## Anionic metabolites and free fatty acids in serum of male CD2F1 mice bearing non-cachectic colon tumors (HILIC negative mode)

Male CD2F1 mice carrying a non-cachexia-inducing colon tumor were restricted from day 6 to the food intake of cachectic C26 tumor-bearing mice. Serum was collected on day 12 and profiled by targeted HILIC LC-MS in negative ion mode. This mode covers free fatty acids, organic acids, sugars and amino acids.

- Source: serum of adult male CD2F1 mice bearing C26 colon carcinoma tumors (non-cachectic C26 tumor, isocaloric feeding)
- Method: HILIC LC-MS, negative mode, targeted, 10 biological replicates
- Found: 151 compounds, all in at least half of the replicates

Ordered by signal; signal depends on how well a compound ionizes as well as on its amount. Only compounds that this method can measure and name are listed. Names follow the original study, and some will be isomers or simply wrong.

rank	name	found in
1	FA 18:3	10/10
2	Lactic acid	10/10
3	Palmitic acid	10/10
4	FA 22:6	10/10
5	Stearic acid	10/10
6	FA 18:4	10/10
7	FA 20:5	10/10
8	3-Hydroxybutyric acid	10/10
9	FA 20:4	10/10
10	Taurine	10/10
11	FA 20:2	10/10
12	FA 20:1	10/10
13	Succinic acid	10/10
14	FA 14:0	10/10
15	Glucose	10/10
16	FA 20:3	10/10
17	Xanthine	10/10
18	FA 22:5	10/10
19	Leucine	10/10
20	myo-Inositol	10/10
21	Valine	10/10
22	Malic acid	10/10
23	Isoleucine	10/10
24	Tryptophan	10/10
25	FA 17:1	10/10
26	Alanine	10/10
27	Pyruvic acid	10/10
28	Acetoacetic acid	10/10
29	Phenylalanine	10/10
30	3-Methyl-2-oxovaleric acid	10/10
31	Inosine	10/10
32	Pyroglutamic acid	10/10
33	FA 19:1	10/10
34	FA 17:0	10/10
35	FA 22:4	10/10
36	Allantoin	10/10
37	Uric acid	8/10
38	Serine	10/10
39	FA 19:2	10/10
40	N-Acetylglycine	10/10
41	MHPG	10/10
42	Tyrosine	10/10
43	FA 15:0	10/10
44	Gluconic acid	10/10
45	Arachidic acid	10/10
46	Malonic acid	10/10
47	2-Oxoglutaric acid	10/10
48	2-Hydroxybutyric acid	10/10
49	Threonine	10/10
50	Citric acid	10/10
51	FA 17:2	10/10
52	Citrulline	10/10
53	Glutamic acid	10/10
54	Methyl indole-3-acetate	10/10
55	FA 22:1	10/10
56	FA 22:2	10/10
57	Fucose	10/10
58	FA 24:2	10/10
59	FA 19:0	10/10
60	N-Acetylleucine	10/10
61	Propionic acid	10/10
62	3-Methylglutaconic acid	10/10
63	3-Hydroxy-3-methylglutaric acid	10/10
64	3-(2-Hydroxyphenyl)propanoic acid	10/10
65	trans-Aconitic acid	10/10
66	Pantothenic acid	10/10
67	Glucuronic acid	10/10
68	FA 15:2	10/10
69	Glycine	10/10
70	Uridine	10/10
71	Threonic acid	10/10
72	FA 24:6	10/10
73	Glyceric acid	10/10
74	Asparagine	10/10
75	Ethylmalonic acid	10/10
76	FA 22:3	10/10
77	Indoxyl sulfate	8/10
78	N-Acetylaspartic acid	10/10
79	Indolelactic acid	10/10
80	FA 15:1	10/10
81	Hypoxanthine	10/10
82	Hydroxyphenyllactic acid	10/10
83	N-Acetylserine	10/10
84	Citramalic acid	10/10
85	FA 24:5	10/10
86	Acetylglutamine	10/10
87	2'-Deoxyuridine	10/10
88	N-Acetylphenylalanine	10/10
89	Glycerol 3-phosphate	10/10
90	Thymidine	10/10
91	FA 22:0	10/10
92	Galactitol	10/10
93	10-Hydroxydecanoic acid	10/10
94	Ribitol	10/10
95	Glutaric acid	10/10
96	FA 24:0	10/10
97	FA 24:4	10/10
98	Ribose 5-phosphate	10/10
99	Fumaric acid	10/10
100	N-Acetylasparagine	10/10
101	trans-4-Hydroxyproline	10/10
102	dGMP	10/10
103	Urocanic acid	10/10
104	Hippuric acid	10/10
105	Thiamine	10/10
106	FA 21:0	10/10
107	N-Acetylglutamic acid	10/10
108	Orotic acid	10/10
109	N-Acetylmethionine	10/10
110	Ascorbic acid	10/10
111	Aspartic acid	10/10
112	N-Acetyltryptophan	9/10
113	Glucose 6-phosphate	10/10
114	Beta-alanine	10/10
115	O-Succinylhomoserine	10/10
116	Kynurenic acid	10/10
117	GMP	10/10
118	N-Acetylalanine	10/10
119	FA 23:0	10/10
120	4-Pyridoxic acid	10/10
121	Phosphoethanolamine	10/10
122	Guanosine	10/10
123	N-Formylmethionine	10/10
124	2-Hydroxy-4-(methylthio)butyric acid	10/10
125	UMP	10/10
126	Xanthurenic acid	9/10
127	Salicylic acid	10/10
128	Quinaldic acid	5/10
129	Xanthosine	10/10
130	Glucose 1-phosphate	10/10
131	Hydroquinone	10/10
132	IMP	9/10
133	cis-4-Hydroxyproline	10/10
134	UDP-N-acetylglucosamine	9/10
135	N-Formylglycine	10/10
136	Thymine	10/10
137	3-Ureidopropionic acid	10/10
138	N-Acetylneuraminic acid	10/10
139	Fructose 6-phosphate	10/10
140	5-Hydroxytryptophan	10/10
141	Deoxycytidine	10/10
142	3-Dehydroshikimic acid	10/10
143	Indole-3-pyruvic acid	9/10
144	2-Oxoadipic acid	10/10
145	N-Acetylglucosamine	10/10
146	CMP	10/10
147	Adenine	10/10
148	CDP-ethanolamine	7/10
149	UDP-Glucose	6/10
150	Phosphoenolpyruvic acid	6/10
151	3-Phosphoglyceric acid	8/10

Free fatty acids such as linolenic, palmitic, docosahexaenoic and stearic acid are prominent, along with lactate and the ketone body 3-hydroxybutyrate.